# Probable glutathione peroxidase 8 (Gpx8) in Mus musculus [Q9D7B7]

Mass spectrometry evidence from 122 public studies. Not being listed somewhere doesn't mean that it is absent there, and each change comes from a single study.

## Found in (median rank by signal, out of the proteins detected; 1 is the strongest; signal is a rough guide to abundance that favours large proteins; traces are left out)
- pancreatic cancer cells	no. 570 of 7100 (1 study)
- tenocytes	no. 1100 of 6200 (1 study)
- CLU177 cells	no. 970 of 4100 (1 study)
- forepaw	no. 1000 of 3500 (1 study)
- hepatoma cells	no. 1700 of 8600 (1 study)
- Y1 cells	no. 1100 of 3400 (1 study)
- MEF cells	no. 1400 of 5100 (1 study)
- thoracic aorta	no. 2000 of 7900 (1 study)
- C2C12 cells	no. 1800 of 6100 (2 studies, 1100 to 2400)
- cardiac outflow tract	no. 1800 of 6200 (1 study)
- embryonic fibroblasts	no. 1900 of 6400 (19 studies, middle half 1200 to 2500)
- skin	no. 1200 of 2700 (3 studies, 1100 to 2500)
- back skin	no. 1400 of 3600 (1 study)
- pancreatic epithelial cells	no. 1800 of 5400 (1 study)
- NCU10K cells	no. 1500 of 3600 (1 study)
- C2C12 myotubes	no. 1600 of 3800 (3 studies, 1200 to 2000)
- calvarial osteoblasts	no. 1800 of 4800 (1 study)
- pericytes	no. 1900 of 5000 (1 study)
- fibroblasts	no. 2200 of 6400 (2 studies, 1400 to 3000)
- superior mesenteric artery	no. 1400 of 2400 (1 study)
- sciatic nerve	no. 2400 of 7000 (3 studies, 1900 to 4200)
- Hepa 1-6 cells	no. 2200 of 6100 (2 studies, 960 to 3500)
- small cell lung cancer cells	no. 2200 of 5700 (1 study)
- cardiac endothelial cells	no. 1300 of 2100 (1 study)
- skin fibroblasts	no. 2100 of 5400 (1 study)
- subcutaneous white adipose tissue	no. 2500 of 6900 (2 studies, 1900 to 3100)
- adipose tissue	no. 2500 of 6500 (1 study)
- primary myoblasts	no. 2200 of 5000 (2 studies, 1600 to 2800)
- skeletal muscle	no. 2800 of 7500 (2 studies, 2300 to 3200)
- aorta	no. 2100 of 4200 (2 studies, 2000 to 2100)
- stomach	no. 2900 of 8000 (2 studies, 2300 to 3400)
- lung fibroblasts	no. 2700 of 7100 (1 study)
- nucleus pulposus	no. 2100 of 4300 (1 study)
- brain endothelial cells	no. 2800 of 7200 (1 study)
- NIH-3T3 cells	no. 2700 of 6800 (3 studies, 2200 to 3400)
- ovary	no. 3000 of 7900 (1 study)
- lymph node fibroblastic reticular cells	no. 1800 of 2800 (1 study)
- cortical cultures	no. 2200 of 4200 (1 study)
- sperm	no. 2300 of 4200 (1 study)
- Pfa1 embryonic fibroblasts	no. 1900 of 2800 (1 study)
- muscle stem cells	no. 2900 of 5900 (2 studies, 2400 to 3400)
- lung adenocarcinoma cells	no. 2800 of 5500 (1 study)
- alveolar type 2 cells	no. 2300 of 3700 (1 study)
- heart left ventricle	no. 2800 of 5000 (1 study)
- cortical cultures (Mus musculus with Human alphaherpesvirus 1)	no. 2600 of 4100 (1 study)
- spinal cord stem cell cultures	no. 2800 of 4900 (1 study)
- CD8+ T cells	no. 3600 of 7700 (2 studies, 3000 to 4100)
- spinal cord neural stem cells	no. 3000 of 5400 (1 study)
- right ventricle	no. 2900 of 4900 (1 study)
- colon epithelial cells	no. 2900 of 4700 (1 study)
- cortical astrocytes	no. 3400 of 6500 (1 study)
- cardiomyocytes	no. 3200 of 5800 (2 studies, 3000 to 3300)
- anterior presomitic mesoderm	no. 3800 of 7500 (1 study)
- glomeruli	no. 4400 of 9700 (1 study)
- lung	no. 4000 of 8200 (6 studies, 2900 to 5900)
- colon	no. 4200 of 8800 (3 studies, 4000 to 5300)
- head	no. 3500 of 5800 (1 study)
- somites	no. 4000 of 7500 (1 study)
- brown adipose tissue	no. 3600 of 6000 (4 studies, 1500 to 4000)
- posterior presomitic mesoderm	no. 4000 of 7400 (1 study)
- LLC cells	no. 3600 of 5500 (1 study)
- subcutaneous adipose tissue	no. 4500 of 8700 (1 study)
- B16-F10 cells	no. 4200 of 7400 (1 study)
- visceral adipose tissue	no. 4600 of 8700 (1 study)
- cultured microglia	no. 4200 of 7000 (1 study)
- podocytes	no. 4400 of 7400 (1 study)
- cortical neurons	no. 4300 of 6900 (1 study)
- embryo head	no. 4400 of 7400 (1 study)
- diaphragm	no. 4000 of 6100 (1 study)
- kidney glomerulus	no. 5100 of 8800 (1 study)
- ML-1 cells	no. 4700 of 7000 (1 study)
- gonadal white adipocytes	no. 5000 of 7600 (1 study)
- testis	no. 5200 of 7900 (2 studies, 3500 to 6800)
- dorsal root ganglion	no. 5500 of 8800 (2 studies, 5100 to 5900)

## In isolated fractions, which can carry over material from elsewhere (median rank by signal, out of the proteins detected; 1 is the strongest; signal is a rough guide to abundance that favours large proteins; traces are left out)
- mesothelial cells, membranes	no. 500 of 6000 (1 study)
- B16-F10 cells, protein aggregates	no. 240 of 1400 (1 study)
- C2C12 cells, cytoplasm	no. 1100 of 6900 (1 study)
- C2C12 cells, nucleus	no. 1100 of 5800 (1 study)
- small intestinal epithelial cells, membranes	no. 1900 of 6400 (1 study)

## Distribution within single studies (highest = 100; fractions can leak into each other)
- fractions of neural stem cells: nucleus 100, whole 78, cytosol 19
- fractions of 4T1 cells: motile vesicles 100, blebbisomes 66, 2800 g pellet 14, large extracellular vesicles 6, down to small extracellular vesicles 3

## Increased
- medium from Atg7 knockout adipocytes vs medium from wild type adipocytes, both on high-fat diet [medium conditioned for 24 h by gonadal white adipose tissue adipocytes from high-fat-diet-fed mice]: 1.6-fold (n=4)
- unilateral ureteral obstruction vs sham operation [kidney of adult mice]: quantified only in UUO (n=5)
- liver-specific Uox knockout vs control [kidney of mice with hepatocyte-specific Uox deletion and control mice]: 1.6-fold (n=6)
- CCl4 vs olive oil control [liver of male C57BL/6 mice]: 3.2-fold (n=3)
- HCC recurrence vs no recurrence [distant normal liver tissue of mice with hepatocellular carcinoma]: 4.7-fold (n=7)
- 450 mOsm/l medium vs 350 mOsm/l control, both at 37 °C [quiescent primary lung fibroblasts from mice, grown to confluence in culture]: 1.3-fold (n=2)
- 32 °C vs 37 °C, both in 350 mOsm/l medium [quiescent primary lung fibroblasts from mice, grown to confluence in culture]: 1.6-fold (n=2)
- GCN2iB vs DMSO, in normal arginine medium [mouse MBEC4 brain microvascular endothelial cells]: 1.5-fold (n=3)
- osmotic stress (sucrose 450 mosm/L, 24 h) vs control medium, both mock transfected [mouse embryonic fibroblast (MEF) cells]: 1.6-fold (n=5)
- osmotic stress (sucrose 450 mosm/L, 24 h) vs control medium, both Bpgm knockdown [mouse embryonic fibroblast (MEF) cells]: 1.6-fold (n=5)
- tirapazamine-resistant subline (kept in 5 µM tirapazamine) vs parental line [mouse MH22a hepatoma cells]: 1.3-fold (n=3)
- Pkp2 conditional knockout vs control [right ventricle of mice]: 1.3-fold (n=5)

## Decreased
- high-fat diet vs normal chow diet [interscapular brown adipose tissue of mice]: 2.9-fold (n=4)
- diet-induced obesity (high-fat diet) vs normal chow control [brown adipose tissue of adult male C57BL/6J mice]: quantified only in chow control (n=6)
- day 3 vs day 0 of reprogramming, wild-type [mouse embryonic fibroblasts and early iPSC colonies during reprogramming with Yamanaka factors]: 2.6-fold (n=3)
- high-fat diet-induced obesity vs chow-fed control [inguinal white adipose tissue of adult male C57BL/6J mice]: 2.1-fold (n=5)
- 4 weeks vs 1 week of age [kidney of C57BL/6J mice]: 3.2-fold (n=10)
- NPLC0393 vs no NPLC0393, both with CCl4 [liver of male C57BL/6 mice]: 2.1-fold (n=3)
- Ndufs4 knockout vs non-targeting control [allograft tumors of mouse melanoma cells grown in C57BL/6 mice]: 1.4-fold (n=4)
- 14-week-old vs 4-week-old females [paw skin (dermis and epidermis) of C57BL/6J mice]: 3.2-fold (n=4)
- 14-week-old vs 4-week-old females [sciatic nerve of C57BL/6J mice]: 2.2-fold (n=3)
- imiquimod with vehicle gel vs vehicle gel only [back skin of adult mice]: 1.6-fold (n=6)
- 4 weeks vs 1 week of age [spleen of C57BL/6J mice]: 1.6-fold (n=10)
- Mov10l1 conditional knockout vs littermate control [testes of adult mice]: 3-fold (n=5)

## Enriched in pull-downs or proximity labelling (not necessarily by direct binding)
- Twinkle-K320E-APEX2 vs empty vector [APEX2 proximity-labelling streptavidin pull-downs from mouse C2C12 myoblasts]: 2.4-fold (n=3)

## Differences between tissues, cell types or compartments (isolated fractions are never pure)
- MoVes vs small EVs [extracellular vesicles from mouse 4T1 breast cancer cells]: 32-fold higher (n=3)
- MoVes vs large EVs [extracellular vesicles from mouse 4T1 breast cancer cells]: 14-fold higher (n=3)
- nucleus vs cytosol [mouse neural stem cells]: 5.1-fold higher (n=4)